== Sulfhydryl oxidase 1 (QSOX1), Gallus gallus [Q8JGM4] ==

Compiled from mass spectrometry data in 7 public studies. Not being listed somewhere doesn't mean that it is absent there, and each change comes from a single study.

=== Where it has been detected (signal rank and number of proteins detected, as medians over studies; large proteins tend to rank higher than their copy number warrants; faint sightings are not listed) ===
eggshell; rank 11 of 95 (1 study)
egg tooth; rank 880 of 1400 (1 study)
bursa of Fabricius (Gallus gallus with Reticuloendotheliosis virus); rank 3100 of 5600 (1 study)
brain; rank 3400 of 6300 (1 study)
DT40 cells; rank 3500 of 6100 (1 study)

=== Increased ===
chondrogenic micromass cultures from chicken embryonic limb bud chondroprogenitor cells; day 15 vs day 1 of chondrogenic culture: 2.8× (n=3)

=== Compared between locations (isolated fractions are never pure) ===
Gallus gallus embryo cells; migrasomes (collagen) vs cell body: 2.2× higher (n=3)